## TfIIA-S – Transcription initiation factor IIA subunit 2 in Drosophila melanogaster [P52656]

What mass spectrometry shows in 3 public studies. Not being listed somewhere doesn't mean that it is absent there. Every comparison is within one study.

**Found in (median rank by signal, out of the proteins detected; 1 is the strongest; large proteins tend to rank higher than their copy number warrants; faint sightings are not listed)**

larva | rank 1200 of 5000 (1 study)
prepupa | rank 1600 of 6900 (1 study)

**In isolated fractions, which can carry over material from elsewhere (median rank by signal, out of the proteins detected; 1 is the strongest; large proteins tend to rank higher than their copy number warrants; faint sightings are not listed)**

embryo, nucleus | rank 880 of 3600 (1 study)

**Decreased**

Fl(2)d knockdown vs lacZ control knockdown — Drosophila S2R+ cells — quantified only in lacZ control (n=4)